Title: Bos taurus CELF2 – CUGBP Elav-like family member 2

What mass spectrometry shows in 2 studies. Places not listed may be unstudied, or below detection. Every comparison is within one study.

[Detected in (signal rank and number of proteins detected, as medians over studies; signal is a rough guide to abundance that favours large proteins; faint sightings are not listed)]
- peripheral blood lymphocytes; rank 1100 of 1900 (1 study)

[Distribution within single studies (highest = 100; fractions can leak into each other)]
- endometrium decellularized extracellular matrix 100, ovarian medulla decellularized extracellular matrix 34, oviduct decellularized extracellular matrix 31, ovarian cortex decellularized extracellular matrix 25

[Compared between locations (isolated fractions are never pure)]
- endometrium vs oviduct, in Bos taurus decellularized extracellular matrix: 3.2-fold higher (n=10)